Toxoplasma gondii TGGT1_273130 (SAG-related sequence SRS30A)

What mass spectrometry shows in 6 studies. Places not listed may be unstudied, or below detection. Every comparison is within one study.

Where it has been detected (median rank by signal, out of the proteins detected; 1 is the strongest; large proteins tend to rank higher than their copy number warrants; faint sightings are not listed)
- tachyzoites | no. 700 of 4400 (3 studies, 410 to 720)
- cultured cells | no. 670 of 2600 (1 study)

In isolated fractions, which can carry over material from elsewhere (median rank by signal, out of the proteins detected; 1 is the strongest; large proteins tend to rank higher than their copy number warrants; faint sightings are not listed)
- tachyzoites, ectosomes | no. 32 of 230 (1 study)
- tachyzoites, exosomes | no. 76 of 320 (1 study)

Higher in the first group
- cultured human cells; Toxoplasma gondii infection vs uninfected: quantified only in infected (n=6)